Homo sapiens Zinc finger protein 160 (ZNF160) [Q9HCG1]

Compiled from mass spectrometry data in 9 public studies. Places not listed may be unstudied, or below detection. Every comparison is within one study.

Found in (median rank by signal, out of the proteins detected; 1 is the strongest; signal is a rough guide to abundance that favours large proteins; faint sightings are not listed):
  Merkel cell carcinoma xenograft tumor (Homo sapiens with Mus musculus) [no. 3900 of 11000 (1 study)]
  D283 Med cells [no. 3800 of 9600 (1 study)]
  BT-20 cells [no. 3800 of 8100 (1 study)]

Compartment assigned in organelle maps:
  nucleus [NCI-H1975 cells, iNeurons]

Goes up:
  day 7 of neuronal induction vs undifferentiated iPSCs, in human iPSC-derived cells carrying doxycycline-inducible NGN2, cultured feeder-free: quantified only in Day 7 neurons (n=3)
  day 14 of neuronal induction vs undifferentiated iPSCs, in human iPSC-derived cells carrying doxycycline-inducible NGN2, cultured feeder-free: quantified only in Day 14 neurons (n=3)
  day 3 of neuronal differentiation vs undifferentiated iPSCs, in human KOLF2.1J iPSCs differentiated into neurons in culture: 6.9× (n=5)
  day 7 of neuronal differentiation vs undifferentiated iPSCs, in human KOLF2.1J iPSCs differentiated into neurons in culture: 5× (n=5)

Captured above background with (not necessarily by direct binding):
  EYA4-APEX vs cytosolic APEX, in APEX proximity-labelling streptavidin pull-downs from human HEK293 cells expressing mu-opioid receptor: 9× (n=3)

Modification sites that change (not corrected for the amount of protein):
  S123 phosphorylation (Q9HCG1): copanlisib plus subasumstat (24 h) vs vehicle control (24 h), in human pancreatic ductal adenocarcinoma cells: 1.7× higher (n=3)